**Testis-expressed protein 10 homolog (TEX10), Gallus gallus**

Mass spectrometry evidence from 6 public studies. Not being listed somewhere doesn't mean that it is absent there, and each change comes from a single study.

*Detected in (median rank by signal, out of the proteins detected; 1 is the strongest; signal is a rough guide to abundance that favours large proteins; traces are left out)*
- chondrogenic micromass culture [no. 1800 of 5900 (1 study)]
- DT40 cells [no. 2200 of 5100 (2 studies, 1500 to 3000)]
- bursa of Fabricius (Gallus gallus with Reticuloendotheliosis virus) [no. 3100 of 5600 (1 study)]
- midbrain [no. 3300 of 5800 (1 study)]
- brain [no. 3900 of 6300 (1 study)]

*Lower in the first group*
- chondrogenic micromass cultures from chicken embryonic limb bud chondroprogenitor cells; day 15 vs day 1 of chondrogenic culture: 2.6-fold (n=3)